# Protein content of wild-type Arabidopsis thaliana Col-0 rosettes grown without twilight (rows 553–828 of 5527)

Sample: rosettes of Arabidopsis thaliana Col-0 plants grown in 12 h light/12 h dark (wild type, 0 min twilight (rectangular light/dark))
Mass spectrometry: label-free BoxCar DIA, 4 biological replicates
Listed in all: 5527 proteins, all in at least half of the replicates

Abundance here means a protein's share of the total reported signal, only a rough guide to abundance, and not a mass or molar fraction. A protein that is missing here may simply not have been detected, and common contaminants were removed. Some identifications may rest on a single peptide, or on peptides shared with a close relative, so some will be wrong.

gene	description	share (ppm)
AT3G63160.1	outer envelope membrane protein	210
COX2	Cytochrome c oxidase subunit 2	210
CHLD	Magnesium-chelatase subunit ChlD, chloroplastic	210
RPL27C	Large ribosomal subunit protein eL27x	210
rps5	Small ribosomal subunit protein uS5c	210
AT5G17170.1	rubredoxin family protein	210
PHS2	Alpha-glucan phosphorylase 2, cytosolic	210
FTSH5	ATP-dependent zinc metalloprotease FTSH 5, chloroplastic	210
DXR	1-deoxy-D-xylulose 5-phosphate reductoisomerase, chloroplastic	210
TIP2-2	Probable aquaporin TIP2-2	210
At3g12345	FKBP-type peptidyl-prolyl cis-trans isomerase	200
RAF1.2	Rubisco accumulation factor 1.2, chloroplastic	200
ARD3	Acireductone dioxygenase 3	200
NAP5/ABCC3	Probable non-intrinsic ABC protein 5	200
PURA	Adenylosuccinate synthetase, chloroplastic	200
RPL7AB	Large ribosomal subunit protein eL8y	200
BGLU18	Beta-D-glucopyranosyl abscisate beta-glucosidase	200
TIC55	Protein TIC 55, chloroplastic	200
At1g70730	Probable phosphoglucomutase, cytoplasmic 2	200
At2g27680	NAD(P)-linked oxidoreductase superfamily protein	200
METK3	S-adenosylmethionine synthase 3	200
DIM	Delta(24)-sterol reductase	200
At5g02160	transmembrane protein	200
XYL1	Alpha-xylosidase 1	200
PAB2	Polyadenylate-binding protein 2	200
OSCA3.1	Hyperosmolality-gated Ca2+ permeable channel 3.1	200
ENODL14	Early nodulin-like protein 14	200
GLN1-2	Glutamine synthetase cytosolic isozyme 1-2	200
PDX11	Pyridoxal 5'-phosphate synthase subunit PDX1.1	200
TRXM2	Thioredoxin M2, chloroplastic	200
FKBP19	Peptidyl-prolyl cis-trans isomerase FKBP19, chloroplastic	190
RPP3B	Large ribosomal subunit protein P3y	190
LPA3	Protein LPA3	190
CNX1	Calnexin homolog 1	190
EXPA1	Expansin-A1	190
CCOAOMT1	Caffeoyl-CoA O-methyltransferase 1	190
SIR	Assimilatory sulfite reductase (ferredoxin), chloroplastic	190
STR9	Rhodanese-like domain-containing protein 9, chloroplastic	190
AT5G19820.1	ARM repeat superfamily protein	190
ATP1	Probable pterin-4-alpha-carbinolamine dehydratase, chloroplastic	190
RPL36A	Large ribosomal subunit protein eL36z	190
TIC20-II	Protein TIC 20-II, chloroplastic	190
OST48	Dolichyl-diphosphooligosaccharide--protein glycosyltransferase 48 kDa subunit	190
DPE2	4-alpha-glucanotransferase DPE2	190
PLAT2	PLAT domain-containing protein 2	190
REC2	Protein REDUCED CHLOROPLAST COVERAGE 2	190
CLPP4	ATP-dependent Clp protease proteolytic subunit 4, chloroplastic	190
TUBA6	Tubulin alpha-6 chain	190
ACT7	Actin-7	190
DAP	LL-diaminopimelate aminotransferase, chloroplastic	190
TS1	Threonine synthase 1, chloroplastic	190
FLA13	Fasciclin-like arabinogalactan protein 13	190
APXT	L-ascorbate peroxidase T, chloroplastic	190
PGD1	6-phosphogluconate dehydrogenase, decarboxylating 1, chloroplastic	180
PAP12	Probable plastid-lipid-associated protein 12, chloroplastic	180
RPS15AD	Small ribosomal subunit protein uS8x	180
SHM5	Serine hydroxymethyltransferase 5	180
RPP1A	Large ribosomal subunit protein P1w	180
UPP	Uracil phosphoribosyltransferase, chloroplastic	180
CLPR1	ATP-dependent Clp protease proteolytic subunit-related protein 1, chloroplastic	180
CAO	Signal recognition particle 43 kDa protein, chloroplastic	180
CYP37	Peptidyl-prolyl cis-trans isomerase CYP37, chloroplastic	180
RBG2	Glycine-rich RNA-binding protein 2, mitochondrial	180
DAPF	Diaminopimelate epimerase, chloroplastic	180
SAHH2	Adenosylhomocysteinase 2	180
rpl22	Large ribosomal subunit protein uL22c	180
At1g67280	Probable lactoylglutathione lyase, chloroplastic	180
RGP1	UDP-arabinopyranose mutase 1	180
PGM1	2,3-bisphosphoglycerate-independent phosphoglycerate mutase 1	180
GRF7	14-3-3-like protein GF14 nu	180
At1g78850	EP1-like glycoprotein 3	180
PNSL5	Photosynthetic NDH subunit of lumenal location 5, chloroplastic	180
ndhA	NAD(P)H-quinone oxidoreductase subunit 1, chloroplastic	180
GRF2	14-3-3-like protein GF14 omega	180
CPN10	10 kDa chaperonin, mitochondrial	180
RPS7B	Small ribosomal subunit protein eS7y	180
FLA7	Fasciclin-like arabinogalactan protein 7	180
CPN60	Chaperonin CPN60, mitochondrial	180
VHA-H	V-type proton ATPase subunit H	180
TPT	Triose phosphate/phosphate translocator TPT, chloroplastic	180
MFP1	MAR-binding filament-like protein 1	180
RABD2C	Ras-related protein RABD2c	180
At3g02730	Thioredoxin F1, chloroplastic	180
VHA-D	V-type proton ATPase subunit D	180
At1g30230	Elongation factor 1-delta 1	180
FBA3	Fructose-bisphosphate aldolase 3, chloroplastic	180
NSP1	Thiohydroximate-O-sulfate sulfur/sulfate-lyase (nitrile-forming) NSP1	180
PSA3	Photosystem I assembly factor PSA3, chloroplastic	180
AT4G16450.1	NADH-ubiquinone oxidoreductase	180
TSN1	Ribonuclease TUDOR 1	180
TIC62	Protein TIC 62, chloroplastic	180
PIFI	Protein POST-ILLUMINATION CHLOROPHYLL FLUORESCENCE INCREASE, chloroplastic	170
BCA5	Beta carbonic anhydrase 5, chloroplastic	170
CCH	Copper transport protein CCH	170
PRXIIF	Peroxiredoxin-2F, mitochondrial	170
PBF1	Proteasome subunit beta type-1	170
LYSA1	Diaminopimelate decarboxylase 1, chloroplastic	170
At2g44050	6,7-dimethyl-8-ribityllumazine synthase, chloroplastic	170
LTA2	Dihydrolipoyllysine-residue acetyltransferase component 4 of pyruvate dehydrogenase complex, chloroplastic	170
BIP1	Heat shock 70 kDa protein BIP1	170
RIDA	Reactive Intermediate Deaminase A, chloroplastic	170
ADF3	Actin-depolymerizing factor 3	170
At4g26910	Dihydrolipoyllysine-residue succinyltransferase component of 2-oxoglutarate dehydrogenase complex 2, mitochondrial	170
At5g24490	30S ribosomal protein	170
HS1	Stress-response A/B barrel domain-containing protein HS1	170
RAF1.1	Rubisco accumulation factor 1.1, chloroplastic	170
AT3G55410	2-oxoglutarate dehydrogenase%2C E1 component	170
AT1G48860.1	RNA 3'-terminal phosphate cyclase/enolpyruvate transferase%2C alpha/beta	170
At3g22723	Uncharacterized protein	170
PGDH1	D-3-phosphoglycerate dehydrogenase 1, chloroplastic	170
ycf4	Photosystem I assembly protein Ycf4	170
ACLB-2	ATP-citrate synthase beta chain protein 2	170
AAE3	Oxalate--CoA ligase	170
CHC2	Clathrin heavy chain 2	170
LPD2	Dihydrolipoyl dehydrogenase 2, chloroplastic	170
At4g34450	Coatomer subunit gamma	170
NIA2	Nitrate reductase [NADH] 2	170
HTR4	Histone H3.3	170
At2g44920	Thylakoid lumenal 15 kDa protein 1, chloroplastic	170
AT5G62690.1	tubulin beta chain 2	170
GLU2	Ferredoxin-dependent glutamate synthase 2, chloroplastic	170
GWD1	Alpha-glucan water dikinase 1, chloroplastic	170
ACP4	Acyl carrier protein 4, chloroplastic	170
TUBB9	Tubulin beta-9 chain	170
SCY1	Preprotein translocase subunit SCY1, chloroplastic	170
AHB2	Anaerobic nitrite reductase AHB2	170
ATX1	Copper transport protein ATX1	170
GDPDL3	Glycerophosphodiester phosphodiesterase GDPDL3	170
VDE1	Violaxanthin de-epoxidase, chloroplastic	170
TPP2	Tripeptidyl-peptidase 2	170
SPDSYN1	Spermidine synthase 1	170
ALAAT1	Alanine aminotransferase 1, mitochondrial	160
ASNAP2	Alpha-soluble NSF attachment protein 2	160
BGLU21	Beta-glucosidase 21	160
RPS20B	Small ribosomal subunit protein uS10y	160
RABA1C	Ras-related protein RABA1c	160
LIL3.1	Light-harvesting complex-like protein 3 isotype 1, chloroplastic	160
At5g07030	Eukaryotic aspartyl protease family protein	160
TSB1	Tryptophan synthase beta chain 1, chloroplastic	160
AT5G14260	Rubisco methyltransferase family protein	160
PDIL1-1	Protein disulfide isomerase-like 1-1	160
At5g17580	BTB/POZ domain-containing protein At5g17580	160
UMK3	UMP-CMP kinase 3	160
CAD7	Cinnamyl alcohol dehydrogenase 7	160
At1g14345	NAD(P)-linked oxidoreductase superfamily protein	160
ANN1	Annexin D1	160
RPS16-1	Small ribosomal subunit protein bS16cy	160
ALDH2B4	Aldehyde dehydrogenase family 2 member B4, mitochondrial	160
At1g42960	inner membrane localized protein	160
RPS10C	Small ribosomal subunit protein eS10x	160
PGD3	6-phosphogluconate dehydrogenase, decarboxylating 3, chloroplastic	160
AT4G14280.1	ARM repeat superfamily protein	160
PBP1	PYK10-binding protein 1	160
AT3G52500.1	Eukaryotic aspartyl protease family protein	150
UEV1D	Ubiquitin-conjugating enzyme E2 variant 1D	150
MPA1	Puromycin-sensitive aminopeptidase	150
SDH	Sorbitol dehydrogenase	150
CYP28	Peptidyl-prolyl cis-trans isomerase CYP28, chloroplastic	150
RPL26B	Large ribosomal subunit protein uL24y	150
RPS6	Small ribosomal subunit protein bS6c	150
PNSL1	Photosynthetic NDH subunit of lumenal location 1, chloroplastic	150
CYT1	Mannose-1-phosphate guanylyltransferase 1	150
AT5G38520	alpha/beta-Hydrolases superfamily protein	150
NLP3	Omega-amidase, chloroplastic	150
At2g30620	Histone H1.2	150
RPL35AB	Large ribosomal subunit protein eL33z	150
LTL1	GDSL esterase/lipase LTL1	150
GAD2	Glutamate decarboxylase 2	150
PAP2	Probable plastid-lipid-associated protein 2, chloroplastic	150
CAC3	Acetyl-coenzyme A carboxylase carboxyl transferase subunit alpha, chloroplastic	150
GET3B	ATPase GET3B	150
NAD7	NADH dehydrogenase [ubiquinone] iron-sulfur protein 2	150
RPL13AD	Large ribosomal subunit protein uL13w	150
EMB2360	Glutathione reductase, chloroplastic	150
FAP1	Fatty-acid-binding protein 1	150
RPS3B	Small ribosomal subunit protein uS3y	150
BASS2	Sodium/pyruvate cotransporter BASS2, chloroplastic	150
AT3G44716	Uncharacterized protein	150
APT1	Adenine phosphoribosyltransferase 1, chloroplastic	150
rps12-A	Small ribosomal subunit protein uS12cz/uS12cy	150
PNSL3	Photosynthetic NDH subunit of lumenal location 3, chloroplastic	150
At2g20420	Succinate--CoA ligase [ADP-forming] subunit beta, mitochondrial	150
RPL37A/RPL37B/RPL37C	Large ribosomal subunit protein eL37z	150
RPS10A	Small ribosomal subunit protein eS10z	150
At1g76160	SKU5 similar 5	150
ndhU	NAD(P)H-quinone oxidoreductase subunit U, chloroplastic	150
At2g05540	Glycine-rich protein family	150
SECA1	Protein translocase subunit SECA1, chloroplastic	150
At1g58270	TRAF-like family protein	150
PLDALPHA1	Phospholipase D alpha 1	140
FKBP15-2	Peptidyl-prolyl cis-trans isomerase FKBP15-2	140
OVA3	Glutamate--tRNA ligase, chloroplastic/mitochondrial	140
At2g47710	Adenine nucleotide alpha hydrolases-like superfamily protein	140
NRPA2	DNA-directed RNA polymerase I subunit 2	140
KAS1	3-oxoacyl-[acyl-carrier-protein] synthase I, chloroplastic	140
At2g21250	NAD(P)-linked oxidoreductase superfamily protein	140
TIF3A1	Eukaryotic translation initiation factor 3 subunit A	140
GPX2	Probable glutathione peroxidase 2	140
CHLG	Chlorophyll synthase, chloroplastic	140
PYRE-F	Uridine 5'-monophosphate synthase	140
At5g22580	Stress-response A/B barrel domain-containing protein At5g22580	140
PNP1	Polyribonucleotide nucleotidyltransferase 1, chloroplastic	140
CYP19-2	Peptidyl-prolyl cis-trans isomerase CYP19-2	140
STL2P	SEC12-like protein 2	140
At1g54500	Rubredoxin-like superfamily protein	140
MSRB2	Peptide methionine sulfoxide reductase B2, chloroplastic	140
ADF5	Actin-depolymerizing factor 5	140
clpP1	Chloroplastic ATP-dependent Clp protease proteolytic subunit 1	140
At1g66530	Arginine--tRNA ligase, cytoplasmic	140
NADP-ME2	NADP-dependent malic enzyme 2	140
AT5G14030.1	translocon-associated protein beta (TRAPB) family protein	140
ACO4	1-aminocyclopropane-1-carboxylate oxidase 4	140
MSD1	Superoxide dismutase [Mn] 1, mitochondrial	140
PDH-E1 ALPHA	Pyruvate dehydrogenase E1 component subunit alpha-3, chloroplastic	140
At5g48220	Aldolase-type TIM barrel family protein	140
PME3	Pectinesterase/pectinesterase inhibitor 3	140
AT4G26210	Mitochondrial ATP synthase subunit G protein	140
At3g48140	B12D protein	140
NAGK	Acetylglutamate kinase, chloroplastic	140
At1g18060	microbial collagenase	140
SFGH	S-formylglutathione hydrolase	140
HEMA2	Glutamyl-tRNA reductase 2, chloroplastic	140
AT3G53560	Tetratricopeptide repeat (TPR)-like superfamily protein	140
IBI1	Aspartate--tRNA ligase 2, cytoplasmic	140
At3g13930	Dihydrolipoyllysine-residue acetyltransferase component 2 of pyruvate dehydrogenase complex, mitochondrial	140
RPT6A	26S proteasome regulatory subunit 8 homolog A	140
GSA1	Glutamate-1-semialdehyde 2,1-aminomutase 1, chloroplastic	140
BIP2	Heat shock 70 kDa protein BIP2	140
PKP1	Plastidial pyruvate kinase 1, chloroplastic	130
TOC159	Translocase of chloroplast 159, chloroplastic	130
PGI1	Glucose-6-phosphate isomerase 1, chloroplastic	130
RPS13B	Small ribosomal subunit protein uS15y	130
RPL28A	Large ribosomal subunit protein eL28z	130
RPS6A	Small ribosomal subunit protein eS6z	130
IDH6	Isocitrate dehydrogenase [NAD] catalytic subunit 6, mitochondrial	130
HO1	Heme oxygenase 1, chloroplastic	130
CLPT2	ATP-dependent Clp protease ATP-binding subunit CLPT2, chloroplastic	130
CAD4	Cinnamyl alcohol dehydrogenase 4	130
RTNLB2	Reticulon-like protein B2	130
PBD2	Proteasome subunit beta type-2-B	130
AT2G21385	Uncharacterized protein	130
LAP2	Leucine aminopeptidase 2, chloroplastic	130
PFP-BETA1	Pyrophosphate--fructose 6-phosphate 1-phosphotransferase subunit beta 1	130
OEP163	Outer envelope pore protein 16-3, chloroplastic/mitochondrial	130
At4g18810	NAD(P)-binding Rossmann-fold superfamily protein	130
VDAC2	Mitochondrial outer membrane protein porin 2	130
At2g39080	NAD(P)-binding Rossmann-fold superfamily protein	130
DHS2	Phospho-2-dehydro-3-deoxyheptonate aldolase 2, chloroplastic	130
At2g14880	SWIB/MDM2 domain superfamily protein	130
RPL28	Large ribosomal subunit protein bL28c	130
RPS3AB	Small ribosomal subunit protein eS1y	130
SYNC1	Asparagine--tRNA ligase, cytoplasmic 1	130
AT3G11400	eukaryotic translation initiation factor 3G1	130
ATP4	ATP synthase protein MI25	130
At5g19860	transmembrane protein%2C putative (Protein of unknown function%2C DUF538)	130
At2g44640	TRIGALACTOSYLDIACYLGLYCEROL-like protein	130
EMB86	Alanine--tRNA ligase, chloroplastic/mitochondrial	130
At1g09620	Leucine--tRNA ligase, cytoplasmic	130
MES2	Methylesterase 2	130
AT2G30200.1	EMBRYO DEFECTIVE 3147	130
CCT1	T-complex protein 1 subunit alpha	130
RP1	Pyruvate, phosphate dikinase regulatory protein 1, chloroplastic	130
AT1G10590	Nucleic acid-binding%2C OB-fold-like protein	130
SKU5	Monocopper oxidase-like protein SKU5	130
AT2G37620.1	actin 1	130
TMN2	Transmembrane 9 superfamily member 2	130
AT4G09040	RNA-binding (RRM/RBD/RNP motifs) family protein	130
FLA2	Fasciclin-like arabinogalactan protein 2	130
At5g52840	Probable NADH dehydrogenase [ubiquinone] 1 alpha subcomplex subunit 5, mitochondrial	130
At5g08100	Isoaspartyl peptidase/L-asparaginase 1	130
CSY4	Citrate synthase 4, mitochondrial	130
HSP70-9	Heat shock 70 kDa protein 9, mitochondrial	130
RPL4D	Large ribosomal subunit protein uL4y	130
At3g61260	Uncharacterized protein At3g61260	130
At3g08030	DNA-directed RNA polymerase subunit beta (Protein of unknown function%2C DUF642)	130
TIF3B1	Eukaryotic translation initiation factor 3 subunit B	130